== pom1, DYRK-family kinase pom1, Schizosaccharomyces pombe ==

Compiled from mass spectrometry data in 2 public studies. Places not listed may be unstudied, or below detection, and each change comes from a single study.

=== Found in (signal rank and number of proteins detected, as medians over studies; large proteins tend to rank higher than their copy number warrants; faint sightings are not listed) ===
- cultured cells | #790 of 2400 (1 study)

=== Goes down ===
- thiamine (6 h, slp1 repression) vs 0 h, in fission yeast p41-nmt1:slp1 cells grown in EMM: 1.6x (n=4)
- phosphate starvation for 12 h vs phosphate-replete medium, in culture medium of Schizosaccharomyces pombe cells grown in defined synthetic medium for 12 h: 2x (n=3)